## Streptomyces coelicolor SCO2262 (Oxidoreductase)

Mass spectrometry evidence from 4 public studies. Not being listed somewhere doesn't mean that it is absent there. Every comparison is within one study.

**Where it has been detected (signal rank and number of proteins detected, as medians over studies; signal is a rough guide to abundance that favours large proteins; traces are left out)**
cultured cells [no. 560 of 1900 (4 studies, 460 to 1100)]

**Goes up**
Streptomyces coelicolor colonies grown on SFM agar | strain 2H1I vs wild type | 1.7× (n=3)
Streptomyces coelicolor colonies grown on SFM agar | strain 9H1A vs wild type | 1.6× (n=3)
Streptomyces coelicolor A3(2) scbA deletion strains grown on solid 79NG medium | atrA overexpression vs empty vector, both in scbA deletion strain, 27 h | 1.5× (n=3)